Cldn1 Claudin-1, Mus musculus [O88551]

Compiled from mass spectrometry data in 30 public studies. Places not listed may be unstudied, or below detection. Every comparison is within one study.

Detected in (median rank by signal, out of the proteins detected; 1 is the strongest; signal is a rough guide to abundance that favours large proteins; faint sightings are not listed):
- dorsal root ganglion  no. 2400 of 8800 (2 studies, 2300 to 2600)
- paw skin  no. 2200 of 6900 (2 studies, 1800 to 2600)
- brain endothelial cells  no. 2400 of 7200 (1 study)
- sciatic nerve  no. 2800 of 6400 (5 studies, 2100 to 3200)
- back skin  no. 2300 of 3600 (1 study)
- hepatocytes  no. 3100 of 5300 (2 studies, 2100 to 4100)
- liver  no. 3700 of 6200 (15 studies, middle half 3300 to 3900)
- kidney  no. 4500 of 7000 (2 studies, 3900 to 5100)

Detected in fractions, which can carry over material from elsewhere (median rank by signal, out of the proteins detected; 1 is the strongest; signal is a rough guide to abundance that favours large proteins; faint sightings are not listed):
- brain, extracellular vesicles  no. 640 of 3700 (1 study)

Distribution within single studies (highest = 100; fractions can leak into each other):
- paw skin 100, dorsal root ganglion 54, sciatic nerve 44

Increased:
- isolated glomeruli of mice; anti-THSD7A IgG vs control IgG, in wild-type mice: 2.2-fold (n=7)
- distant normal liver tissue of mice with hepatocellular carcinoma; HCC recurrence vs no recurrence: 1.6-fold (n=7)

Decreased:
- kidney of C57BL/6J mice; 4 weeks vs 1 week of age: 1.6-fold (n=10)
- liver of mice; high-fat diet vs normal chow diet: 4.2-fold (n=8)
- back skin of adult mice; imiquimod with vehicle gel vs vehicle gel only: 1.7-fold (n=6)

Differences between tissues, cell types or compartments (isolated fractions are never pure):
- Mus musculus; dorsal spinal cord vs dorsal root ganglia: quantified only in DRG (n=6)

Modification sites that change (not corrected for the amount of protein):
- S206 phosphorylation (O88551): liver of mice; long-acting glucagon analogue vs vehicle, chow diet: 2.3-fold higher (n=4)